Title: Phosphoribosyl-AMP cyclohydrolase (hisI), Pseudomonas aeruginosa [Q9HUB7]

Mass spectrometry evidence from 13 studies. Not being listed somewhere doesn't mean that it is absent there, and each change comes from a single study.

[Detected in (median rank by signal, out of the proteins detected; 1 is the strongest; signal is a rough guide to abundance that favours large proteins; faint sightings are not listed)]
* cultured cells (Pseudomonas aeruginosa with Pseudomonas phage WCHPA-P1) | rank 890 of 3400 (1 study)
* pellicle biofilm | rank 820 of 1800 (1 study)
* cultured cells (Pseudomonas aeruginosa with Pseudomonas phage phiKZ) | rank 1300 of 3000 (2 studies, 860 to 1700)
* cultured cells | rank 1400 of 3100 (10 studies, middle half 830 to 1500)
* intracellular in epithelial cells (Pseudomonas aeruginosa with Homo sapiens) | rank 1800 of 4200 (1 study)

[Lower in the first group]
* piperacillin (4 h) vs untreated 4 h control — Pseudomonas aeruginosa clinical isolate LESB58 grown in cation-adjusted Mueller-Hinton broth — 1.7-fold (n=4)

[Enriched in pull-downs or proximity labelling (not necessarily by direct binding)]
* DXPS-ABP 1 adduct pull-down vs biotin control — pull-downs from Pseudomonas aeruginosa PAO1 lysate with immobilized DXPS-ABP 1 adducts — 2-fold (n=3, technical repeats)